# CHLRE_10g461150v5 serine/threonine protein kinase___(1 of 546) 2.7.11.1 - Non-specific serine/threonine protein kinase / Threonine-specific protein kinase, Chlamydomonas reinhardtii

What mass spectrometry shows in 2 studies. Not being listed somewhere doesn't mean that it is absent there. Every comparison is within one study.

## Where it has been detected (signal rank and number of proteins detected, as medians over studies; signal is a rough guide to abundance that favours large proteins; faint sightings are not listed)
cultured cells	#5300 of 11000 (1 study)

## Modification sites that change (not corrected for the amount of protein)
T136 phosphorylation (CHLRE_10g461150v5): Chlamydomonas reinhardtii cells grown photoautotrophically in TP medium (strains CC-124, CC-125 and CC-4375 IFT46::YFP); high light for 24 h vs normal light: 3.1x lower (n=12)
T138 phosphorylation (CHLRE_10g461150v5): Chlamydomonas reinhardtii cells grown photoautotrophically in TP medium (strains CC-124, CC-125 and CC-4375 IFT46::YFP); high light for 24 h vs normal light: 3x lower (n=12)